**Slc7a5 – Large neutral amino acids transporter small subunit 1, Rattus norvegicus [Q63016]**

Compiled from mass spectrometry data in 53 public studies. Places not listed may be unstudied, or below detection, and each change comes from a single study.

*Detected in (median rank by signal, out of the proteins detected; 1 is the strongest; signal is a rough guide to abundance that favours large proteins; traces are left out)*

  blood [#210 of 1400 (1 study)]
  cultured neuronal cells [#540 of 6300 (1 study)]
  bone marrow mesenchymal stromal cells [#1000 of 7300 (1 study)]
  cardiac fibroblasts [#620 of 2800 (1 study)]
  cortical neurons [#690 of 3300 (2 studies, 570 to 810)]
  retina [#340 of 690 (1 study)]
  cerebral cortex [#860 of 3900 (1 study)]
  trigeminal ganglion [#1000 of 4800 (1 study)]
  INS-1E cells [#1600 of 10000 (1 study)]
  C6 cells [#600 of 1300 (1 study)]
  testis [#910 of 3000 (4 studies, 690 to 1600)]
  INS-1 832/13 cells [#990 of 3200 (1 study)]
  cerebellum molecular layer [#1200 of 5100 (1 study)]
  cerebellar white matter [#1400 of 4900 (1 study)]
  spermatocytes [#1500 of 4300 (1 study)]
  INS-1 cells [#1600 of 5000 (1 study)]
  oligodendrocyte precursor cells [#1400 of 3400 (1 study)]
  medial amygdala [#1600 of 4500 (1 study)]
  spermatids [#1600 of 4200 (1 study)]
  hippocampus [#1800 of 5200 (6 studies, 1300 to 3600)]
  cardiomyocytes [#1500 of 3500 (2 studies, 1100 to 1900)]
  NR8383 cells [#2000 of 6000 (1 study)]
  atrial cardiomyocytes [#1700 of 4400 (1 study)]
  spinal cord [#2000 of 5500 (4 studies, 550 to 4100)]
  cardiomyocyte-neuron co-culture [#1300 of 2500 (1 study)]
  PC12 cells [#1800 of 3600 (1 study)]
  cochlea [#1400 of 2000 (1 study)]
  neocortex [#1800 of 3300 (1 study)]
  brain [#1800 of 3300 (8 studies, middle half 1300 to 1900)]
  Sertoli cells [#2100 of 4400 (1 study)]
  submandibular gland [#2200 of 4700 (1 study)]
  heart primordium [#3100 of 7200 (1 study)]
  heart [#3100 of 6700 (1 study)]
  lateral septum [#2300 of 3800 (1 study)]
  astrocytes [#2300 of 3700 (1 study)]
  primitive heart tube [#3700 of 7100 (1 study)]

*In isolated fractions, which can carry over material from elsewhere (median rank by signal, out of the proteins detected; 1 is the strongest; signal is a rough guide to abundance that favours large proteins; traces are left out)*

  L6 myoblasts, membranes [#340 of 6200 (1 study)]
  PC12 cells, culture medium [#400 of 1600 (2 studies, 320 to 490)]
  INS-1E cells, nucleus [#1100 of 9300 (1 study)]
  INS-1E cells, membranes [#1400 of 9300 (1 study)]

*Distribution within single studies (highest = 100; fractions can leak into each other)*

  testis 100, brain 69, spleen 11, lung 5
  testis 100, lung 8
  fractions of INS-1E cells: nucleus 100, membranes 47, whole 41, cytoplasm 1

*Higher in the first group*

  angiotumoroids of primary rat breast tumor cells co-cultured with adipose-derived microvascular fragments in low-attachment culture vs spheroids of primary rat breast tumor cells grown in low-attachment culture; angiotumoroid (tumor cells plus microvascular fragments) vs tumor cell spheroid: 1.9x (n=4)
  colonic epithelial cells isolated from male Wistar Munich rats; bile acid diet (1% w/w, 10 days) vs control diet: 1.5x (n=5)
  hippocampus of 8.5-month-old male rats; NHE6 knockout vs wild type: 1.6x (n=7)
  neonatal rat ventricular myocytes in culture; Tbx18 transduction vs GFP transduction: 1.3x (n=5)
  rat alveolar macrophage NR8383 cells; iE-DAP (24 h) vs untreated: 1.5x (n=4)
  rat alveolar macrophage NR8383 cells; iE-DAP with CDX vs iE-DAP alone: 1.6x (n=4)

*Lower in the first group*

  membrane-enriched fraction of rat L6 myoblast cell line differentiated into myotubes; 3 days of differentiation vs undifferentiated myoblasts: 1.7x (n=3)
  membrane-enriched fraction of rat L6 myoblast cell line differentiated into myotubes; 7-day myotubes vs undifferentiated myoblasts: 2.4x (n=3)

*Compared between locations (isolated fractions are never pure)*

  Rattus norvegicus; cardiac fibroblasts vs cardiomyocytes: 2.1x higher (n=3)
  Rattus norvegicus INS-1E cells; cytoplasm vs total lysate: 34x lower (n=3)
  Rattus norvegicus INS-1E cells; nucleus vs total lysate: 2.1x higher (n=3)
  Rattus norvegicus; liver vs brain: 63x lower (n=8, technical repeats)
  Rattus norvegicus; testis vs liver, both fresh frozen: quantified only in testis frozen (n=4)
  Rattus norvegicus; testis vs kidney: quantified only in testis (n=4)